## Liver metabolites in FVB/N mice given sorafenib or vehicle for two weeks

Sorafenib is a multi-kinase inhibitor that blocks RAF kinases and the VEGF and PDGF receptor tyrosine kinases, and it is used against liver, kidney and thyroid cancers. It can damage the heart, and this study tested whether it disturbs tissue metabolism. Mice received sorafenib (30 mg/kg) or a PBS vehicle daily for two weeks. Their livers were then profiled by non-targeted gas chromatography–mass spectrometry of trimethylsilyl-derivatized metabolites.

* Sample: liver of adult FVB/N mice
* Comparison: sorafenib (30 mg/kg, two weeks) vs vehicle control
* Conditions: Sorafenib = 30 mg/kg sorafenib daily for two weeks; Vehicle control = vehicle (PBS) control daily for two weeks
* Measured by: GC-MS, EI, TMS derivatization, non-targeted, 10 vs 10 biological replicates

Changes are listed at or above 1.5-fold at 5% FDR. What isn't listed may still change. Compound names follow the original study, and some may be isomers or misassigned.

Of 81 compounds tested, none was higher and 1 lower in “Sorafenib” than in “Vehicle control”.

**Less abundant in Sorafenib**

| metabolite | factor | same direction in |
| --- | --- | --- |
| Erythritol or Threitol | 1.5-fold | 10/10 |

Two weeks of sorafenib modestly lowered a four-carbon sugar alcohol in the liver. This electron-ionization method cannot tell erythritol from its isomer threitol, so the feature is reported as either.